== Bacteroides thetaiotaomicron BT_p548231 Chromosome-partitioning ATPase ==

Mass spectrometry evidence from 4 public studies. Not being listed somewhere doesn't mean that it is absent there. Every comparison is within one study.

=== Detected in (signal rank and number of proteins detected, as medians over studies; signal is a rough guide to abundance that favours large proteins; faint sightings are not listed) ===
- cultured cells | no. 470 of 2000 (3 studies, 430 to 870)
- cultured cells (Bacteroides thetaiotaomicron with Agathobacter rectalis) | no. 470 of 2000 (1 study)

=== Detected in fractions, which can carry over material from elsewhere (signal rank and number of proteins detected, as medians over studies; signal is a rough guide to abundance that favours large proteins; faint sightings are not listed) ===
- cultured cells, membranes | no. 660 of 3200 (1 study)